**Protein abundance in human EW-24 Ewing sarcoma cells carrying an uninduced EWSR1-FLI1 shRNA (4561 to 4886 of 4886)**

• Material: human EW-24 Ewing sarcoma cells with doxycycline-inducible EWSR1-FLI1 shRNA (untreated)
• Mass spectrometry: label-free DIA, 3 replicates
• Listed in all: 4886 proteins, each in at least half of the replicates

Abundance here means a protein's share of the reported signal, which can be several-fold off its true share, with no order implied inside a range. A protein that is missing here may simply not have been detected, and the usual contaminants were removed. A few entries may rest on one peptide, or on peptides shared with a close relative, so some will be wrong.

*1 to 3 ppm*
• A1CF, APOBEC1 complementation factor
• ABHD11, sn-1-specific diacylglycerol lipase ABHD11
• ADAP2, Arf-GAP with dual PH domain-containing protein 2
• ALOX5, Polyunsaturated fatty acid 5-lipoxygenase
• ANKMY2, Ankyrin repeat and MYND domain-containing protein 2
• ASB6, Ankyrin repeat and SOCS box protein 6
• ATL1, Atlastin-1
• ATP5F1D, ATP synthase F(1) complex subunit delta, mitochondrial
• BCL2L1, Bcl-2-like protein 1
• BRMS1, Breast cancer metastasis-suppressor 1
• C19orf53, Leydig cell tumor 10 kDa protein homolog
• CAAP1, Caspase activity and apoptosis inhibitor 1
• CAMK1D, Calcium/calmodulin-dependent protein kinase type 1D
• CCDC50, Coiled-coil domain-containing protein 50
• CCDC8, Coiled-coil domain-containing protein 8
• CD101, Immunoglobulin superfamily member 2
• CD151, CD151 antigen
• CDK3, Cyclin-dependent kinase 3
• CDYL, Chromodomain Y-like protein
• CHL1, Neural cell adhesion molecule L1-like protein
• CLN6, Ceroid-lipofuscinosis neuronal protein 6
• CORO1A, Coronin-1A
• CORO2A, Coronin-2A
• COX15, Heme A synthase COX15
• COX7B, Cytochrome c oxidase subunit 7B, mitochondrial
• CREBBP, CREB-binding protein
• CXCR4, C-X-C chemokine receptor type 4
• CYBC1, Cytochrome b-245 chaperone 1
• D2HGDH, D-2-hydroxyglutarate dehydrogenase, mitochondrial
• DCP1B, mRNA-decapping enzyme 1B
• DGKB, Diacylglycerol kinase beta
• DNAJC1, DnaJ homolog subfamily C member 1
• DNAJC16, DnaJ homolog subfamily C member 16
• DOP1B, Protein DOP1B
• DPY19L1, Protein C-mannosyl-transferase DPY19L1
• DSCC1, Sister chromatid cohesion protein DCC1
• DUS1L, tRNA-dihydrouridine(16/17) synthase [NAD(P)(+)]-like
• EGFL7, Epidermal growth factor-like protein 7
• EHBP1L1, EH domain-binding protein 1-like protein 1
• EIF1, Eukaryotic translation initiation factor 1
• ENDOG, Endonuclease G, mitochondrial
• EPC1, Enhancer of polycomb homolog 1
• ERCC5, DNA excision repair protein ERCC-5
• EVPL, Envoplakin
• FAM169A, Soluble lamin-associated protein of 75 kDa
• FAM47A, Protein FAM47A
• FAM8A1, Protein FAM8A1
• FAT1, Protocadherin Fat 1
• FBXO21, F-box only protein 21
• FER, Tyrosine-protein kinase Fer
• FHL3, Four and a half LIM domains protein 3
• FOXJ3, Forkhead box protein J3
• FZD2, Frizzled-2
• GARIN4, Golgi-associated RAB2 interactor protein 4
• GBP1, Guanylate-binding protein 1
• GGT7, Glutathione hydrolase 7
• GIMAP8, GTPase IMAP family member 8
• GINS3, DNA replication complex GINS protein PSF3
• GLCCI1, Glucocorticoid-induced transcript 1 protein
• GLMP, Glycosylated lysosomal membrane protein
• GM2A, Ganglioside GM2 activator
• GNAS, Guanine nucleotide-binding protein G(s) subunit alpha isoforms XLas
• GPR107, Protein GPR107
• GSDMD, Gasdermin-D
• GTF2H4, General transcription factor IIH subunit 4
• HACD2, Very-long-chain (3R)-3-hydroxyacyl-CoA dehydratase 2
• HAUS7, HAUS augmin-like complex subunit 7
• HAX1, HCLS1-associated protein X-1
• HECTD4, Probable E3 ubiquitin-protein ligase HECTD4
• HOXB13, Homeobox protein Hox-B13
• IL1RL1, Interleukin-1 receptor-like 1
• INTS10, Integrator complex subunit 10
• INTS12, Integrator complex subunit 12
• IRS1, Insulin receptor substrate 1
• ISCA1, Iron-sulfur cluster assembly 1 homolog, mitochondrial
• KCTD10, BTB/POZ domain-containing adapter for CUL3-mediated RhoA degradation protein 3
• KDELR2, ER lumen protein-retaining receptor 2
• KDM3A, Lysine-specific demethylase 3A
• KDM6A, Lysine-specific demethylase 6A
• KGD4, Alpha-ketoglutarate dehydrogenase component 4
• KIN, DNA/RNA-binding protein KIN17
• KIT, Mast/stem cell growth factor receptor Kit
• KLF16, Krueppel-like factor 16
• KRT19, Keratin, type I cytoskeletal 19
• LEPROTL1, Leptin receptor overlapping transcript-like 1
• LGMN, Legumain
• LIMD2, LIM domain-containing protein 2
• LPGAT1, Acyl-CoA:lysophosphatidylglycerol acyltransferase 1
• LRCH1, Leucine-rich repeat and calponin homology domain-containing protein 1
• LSM3, U6 snRNA-associated Sm-like protein LSm3
• MAD2L1BP, MAD2L1-binding protein
• MANBAL, Protein MANBAL
• MAP1LC3A, Microtubule-associated protein 1 light chain 3 alpha
• MAP4K5, Mitogen-activated protein kinase kinase kinase kinase 5
• MED17, Mediator of RNA polymerase II transcription subunit 17
• MEST, Mesoderm-specific transcript homolog protein
• MFAP4, Microfibril-associated glycoprotein 4
• MFSD10, Major facilitator superfamily domain-containing protein 10
• MICOS10, MICOS complex subunit MIC10
• MIX23, Protein MIX23
• MLST8, Target of rapamycin complex subunit LST8
• MRPS33, Small ribosomal subunit protein mS33
• MT-CO3, Cytochrome c oxidase subunit 3
• MTFR1L, Mitochondrial fission regulator 1-like
• MTSS2, Protein MTSS 2
• MVB12A, Multivesicular body subunit 12A
• MX2, Interferon-induced GTP-binding protein Mx2
• MYH7, Myosin-7
• NCBP2AS2, Protein NCBP2AS2
• NCKIPSD, NCK-interacting protein with SH3 domain
• NCOA4, Nuclear receptor coactivator 4
• NEMP1, Nuclear envelope integral membrane protein 1
• NENF, Neudesin
• NFU1, NFU1 iron-sulfur cluster scaffold homolog, mitochondrial
• NHSL3, NHS-like protein 3
• NKAP, NF-kappa-B-activating protein
• NMT2, Glycylpeptide N-tetradecanoyltransferase 2
• NPAS2, Neuronal PAS domain-containing protein 2
• NUFIP1, FMR1-interacting protein NUFIP1
• OIP5, Protein Mis18-beta
• P4HTM, Transmembrane prolyl 4-hydroxylase
• PALS1, Protein PALS1
• PATZ1, POZ-, AT hook-, and zinc finger-containing protein 1
• PCCB, Propionyl-CoA carboxylase beta chain, mitochondrial
• PCYOX1L, Prenylcysteine oxidase 1-like
• PHYKPL, 5-phosphohydroxy-L-lysine phospho-lyase
• PIAS1, E3 SUMO-protein ligase PIAS1
• PIK3C2B, Phosphatidylinositol 4-phosphate 3-kinase C2 domain-containing subunit beta
• PIP4P2, Type 2 phosphatidylinositol 4,5-bisphosphate 4-phosphatase
• PJA2, E3 ubiquitin-protein ligase Praja-2
• PLXNA1, Plexin-A1
• PNISR, Arginine/serine-rich protein PNISR
• PODXL2, Podocalyxin-like protein 2
• POLG2, DNA polymerase subunit gamma-2
• POM121C, Nuclear envelope pore membrane protein POM 121C
• POTEJ, POTE ankyrin domain family member J
• PPP2R2D, Serine/threonine-protein phosphatase 2A 55 kDa regulatory subunit B delta isoform
• PRKD3, Serine/threonine-protein kinase D3
• PRKRIP1, PRKR-interacting protein 1
• PRMT7, Protein arginine N-methyltransferase 7
• PTDSS2, Phosphatidylserine synthase 2
• PTGR3, Prostaglandin reductase 3
• RAB20, Ras-related protein Rab-20
• RAB22A, Ras-related protein Rab-22A
• RAB29, Ras-related protein Rab-7L1
• RAB33B, Ras-related protein Rab-33B
• RAD51, DNA repair protein RAD51 homolog 1
• RBM45, RNA-binding protein 45
• RRAGC, Ras-related GTP-binding protein C
• RRM2B, Ribonucleoside-diphosphate reductase subunit M2 B
• RRP36, Ribosomal RNA processing protein 36 homolog
• RYBP, RING1 and YY1-binding protein
• S100A2, Protein S100-A2
• SAMD11, Sterile alpha motif domain-containing protein 11
• SEZ6L2, Seizure 6-like protein 2
• SFT2D3, Vesicle transport protein SFT2C
• SH3BGRL3, SH3 domain-binding glutamic acid-rich-like protein 3
• SHANK2, SH3 and multiple ankyrin repeat domains protein 2
• SHCBP1, SHC SH2 domain-binding protein 1
• SHROOM2, Protein Shroom2
• SIRPB1, Signal-regulatory protein beta-1
• SLC11A2, Natural resistance-associated macrophage protein 2
• SLC27A3, Long-chain fatty acid transport protein 3
• SLC43A3, Equilibrative nucleobase transporter 1
• SLC48A1, Heme transporter HRG1
• SLMAP, Sarcolemmal membrane-associated protein
• SMG5, Nonsense-mediated mRNA decay factor SMG5
• STARD7, StAR-related lipid transfer protein 7, mitochondrial
• STARD9, StAR-related lipid transfer protein 9
• STK25, Serine/threonine-protein kinase 25
• SUMF1, Formylglycine-generating enzyme
• SYNPO, Synaptopodin
• SYT15, Synaptotagmin-15
• TACC1, Transforming acidic coiled-coil-containing protein 1
• TAF4, Transcription initiation factor TFIID subunit 4
• TAF5L, TAF5-like RNA polymerase II p300/CBP-associated factor-associated factor 65 kDa subunit 5L
• TARBP2, RISC-loading complex subunit TARBP2
• TDP2, Tyrosyl-DNA phosphodiesterase 2
• TFB1M, Dimethyladenosine transferase 1, mitochondrial
• THAP11, THAP domain-containing protein 11
• TIMM23B, Mitochondrial import inner membrane translocase subunit Tim23B
• TINF2, TERF1-interacting nuclear factor 2
• TLK2, Serine/threonine-protein kinase tousled-like 2
• TMEM120B, Transmembrane protein 120B
• TMEM123, Porimin
• TMEM132A, Transmembrane protein 132A
• TMEM161A, Transmembrane protein 161A
• TMEM256, Transmembrane protein 256
• TOP3A, DNA topoisomerase 3-alpha
• TOR1B, Torsin-1B
• TUT1, Speckle targeted PIP5K1A-regulated poly(A) polymerase
• TXNDC15, Thioredoxin domain-containing protein 15
• TYROBP, TYRO protein tyrosine kinase-binding protein
• UBE2E3, Ubiquitin-conjugating enzyme E2 E3
• UBE2J1, Ubiquitin-conjugating enzyme E2 J1
• UBE3B, Ubiquitin-protein ligase E3B
• USP22, Ubiquitin carboxyl-terminal hydrolase 22
• USP54, Ubiquitin carboxyl-terminal hydrolase 54
• VANGL1, Vang-like protein 1
• VMA12, Vacuolar ATPase assembly protein VMA12
• VPS26C, Vacuolar protein sorting-associated protein 26C
• WASH6P, WAS protein family homolog 6
• WASHC2C, WASH complex subunit 2C
• ZBTB8OS, Protein archease
• ZC3H8, Zinc finger CCCH domain-containing protein 8
• ZFAND5, AN1-type zinc finger protein 5
• ZMAT2, Zinc finger matrin-type protein 2
• ZMIZ2, Zinc finger MIZ domain-containing protein 2
• ZNF197, Zinc finger protein 197
• ZNF217, Zinc finger protein 217
• ZNF362, Zinc finger protein 362
• ZNF384, Zinc finger protein 384
• ZNRD2, Protein ZNRD2

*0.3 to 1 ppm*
• ABCC4, ATP-binding cassette sub-family C member 4
• AJUBA, LIM domain-containing protein ajuba
• ANKRD13A, Ankyrin repeat domain-containing protein 13A
• ANO10, Anoctamin-10
• ATP5IF1, ATPase inhibitor, mitochondrial
• BBS4, BBSome complex member BBS4
• BSDC1, BSD domain-containing protein 1
• C1QTNF3, Complement C1q tumor necrosis factor-related protein 3
• CCDC14, Coiled-coil domain-containing protein 14
• CCNDBP1, Cyclin-D1-binding protein 1
• CDK17, Cyclin-dependent kinase 17
• CDK2AP1, Cyclin-dependent kinase 2-associated protein 1
• CGAS, Cyclic GMP-AMP synthase
• CIZ1, Cip1-interacting zinc finger protein
• CLEC14A, C-type lectin domain family 14 member A
• CLN3, Battenin
• COMMD10, COMM domain-containing protein 10
• CPA4, Carboxypeptidase A4
• CRACD, Capping protein-inhibiting regulator of actin dynamics
• CYBRD1, Plasma membrane ascorbate-dependent reductase CYBRD1
• DENND6A, Protein DENND6A
• DHRS7, Dehydrogenase/reductase SDR family member 7
• DMAC2L, ATP synthase subunit s, mitochondrial
• DOLK, Dolichol kinase
• DPH1, 2-(3-amino-3-carboxypropyl)histidine synthase subunit 1
• DPY30, Protein dpy-30 homolog
• ERBB2, Receptor tyrosine-protein kinase erbB-2
• FAM118A, Protein FAM118A
• FAS, Tumor necrosis factor receptor superfamily member 6
• FBXO6, F-box only protein 6
• FZD1, Frizzled-1
• GABARAP, Gamma-aminobutyric acid receptor-associated protein
• GEMIN8, Gem-associated protein 8
• GIPC2, PDZ domain-containing protein GIPC2
• GPR180, Integral membrane protein GPR180
• GSTCD, Glutathione S-transferase C-terminal domain-containing protein
• GTPBP3, 5-taurinomethyluridine-[tRNA] synthase subunit GTPB3, mitochondrial
• HAUS3, HAUS augmin-like complex subunit 3
• HEMK2, Methyltransferase HEMK2
• HMGN2, Non-histone chromosomal protein HMG-17
• HNRNPA1L2, Heterogeneous nuclear ribonucleoprotein A1-like 2
• HOXC11, Homeobox protein Hox-C11
• IFNGR1, Interferon gamma receptor 1
• IQCA1L, IQ and AAA domain-containing protein 1-like
• JADE3, Protein Jade-3
• KIAA1143, Uncharacterized protein KIAA1143
• KIF7, Kinesin-like protein KIF7
• LEPROT, Leptin receptor gene-related protein
• LLGL2, LLGL scribble cell polarity complex component 2
• LRCH2, Leucine-rich repeat and calponin homology domain-containing protein 2
• LSM8, U6 snRNA-associated Sm-like protein LSm8
• MAST3, Microtubule-associated serine/threonine-protein kinase 3
• MAU2, MAU2 chromatid cohesion factor homolog
• MEF2D, Myocyte-specific enhancer factor 2D
• MIB2, E3 ubiquitin-protein ligase MIB2
• MTFR2, Mitochondrial fission regulator 2
• MTG2, Mitochondrial ribosome-associated GTPase 2
• NFIX, Nuclear factor 1 X-type
• NFKBIA, NF-kappa-B inhibitor alpha
• NHS, Actin remodeling regulator NHS
• NOS3, Nitric oxide synthase 3
• NOVA2, RNA-binding protein Nova-2
• NUDT19, Acyl-coenzyme A diphosphatase NUDT19
• OSMR, Oncostatin-M-specific receptor subunit beta
• OSTF1, Osteoclast-stimulating factor 1
• OTC, Ornithine transcarbamylase, mitochondrial
• PAG1, Phosphoprotein associated with glycosphingolipid-enriched microdomains 1
• PGS1, CDP-diacylglycerol--glycerol-3-phosphate 3-phosphatidyltransferase, mitochondrial
• PHF20L1, PHD finger protein 20-like protein 1
• PI4K2B, Phosphatidylinositol 4-kinase type 2-beta
• PIAS2, E3 SUMO-protein ligase PIAS2
• PLEKHO1, Pleckstrin homology domain-containing family O member 1
• POLR2K, DNA-directed RNA polymerases I, II, and III subunit RPABC4
• PRKCH, Protein kinase C eta type
• PRKD1, Serine/threonine-protein kinase D1
• RASA3, Ras GTPase-activating protein 3
• RBM23, Probable RNA-binding protein 23
• RNPC3, RNA-binding region-containing protein 3
• S100A16, Protein S100-A16
• SBF2, Myotubularin-related protein 13
• SCARF2, Scavenger receptor class F member 2
• SLC1A3, Excitatory amino acid transporter 1
• SLC39A9, Zinc transporter ZIP9
• SMAD1, Mothers against decapentaplegic homolog 1
• SP100, Nuclear autoantigen Sp-100
• SPECC1, Cytospin-B
• TAF8, Transcription initiation factor TFIID subunit 8
• TIMM17A, Mitochondrial import inner membrane translocase subunit Tim17-A
• TMEM50A, Transmembrane protein 50A
• TPM2, Tropomyosin beta chain
• TTC38, Tetratricopeptide repeat protein 38
• URGCP, Up-regulator of cell proliferation
• YAF2, YY1-associated factor 2
• YBEY, Endoribonuclease YbeY
• ZBTB25, Zinc finger and BTB domain-containing protein 25

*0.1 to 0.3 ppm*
• ADNP2, Activity-dependent neuroprotector homeobox protein 2
• ATXN3, Ataxin-3
• C4A, Complement C4-A
• DTL, Denticleless protein homolog
• ETV6, Transcription factor ETV6
• HPS5, BLOC-2 complex member HPS5
• MAPK8, Mitogen-activated protein kinase 8
• MEIS2, Homeobox protein Meis2
• POC5, Centrosomal protein POC5
• PRPF18, Pre-mRNA-splicing factor 18
• RCOR2, REST corepressor 2
• SELENOF, Selenoprotein F
• SLC12A6, Solute carrier family 12 member 6
• SLC37A3, Sugar phosphate exchanger 3
• SLC9B2, Sodium/hydrogen exchanger 9B2
• SPDL1, Protein Spindly
• TCEAL4, Transcription elongation factor A protein-like 4
• ZC2HC1A, Zinc finger C2HC domain-containing protein 1A